## ICAM1, Intercellular adhesion molecule 1 in Cricetulus griseus

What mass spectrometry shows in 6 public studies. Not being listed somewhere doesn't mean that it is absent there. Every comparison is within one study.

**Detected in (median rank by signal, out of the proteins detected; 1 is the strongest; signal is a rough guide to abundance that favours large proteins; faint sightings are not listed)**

CHO-K1GS cells — no. 200 of 4700 (1 study)
CHO-K1 cells — no. 240 of 3700 (4 studies, 150 to 420)
V79 cells — no. 670 of 2200 (1 study)

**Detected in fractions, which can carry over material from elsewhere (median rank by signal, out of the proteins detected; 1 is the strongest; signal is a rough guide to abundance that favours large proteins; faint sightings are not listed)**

CHO cells, subcellular fractions pooled — no. 97 of 4600 (1 study)
CHO-K1 cells, microvesicles — no. 28 of 300 (1 study)
CHO-K1 cells, extracellular vesicles — no. 63 of 280 (1 study)

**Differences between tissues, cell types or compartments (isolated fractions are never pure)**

small extracellular vesicles vs microvesicles, logarithmic phase, in Cricetulus griseus CHO-K1 cells: 3.3x lower (n=2)
small extracellular vesicles vs microvesicles, late death phase, in Cricetulus griseus CHO-K1 cells: 30x lower (n=2)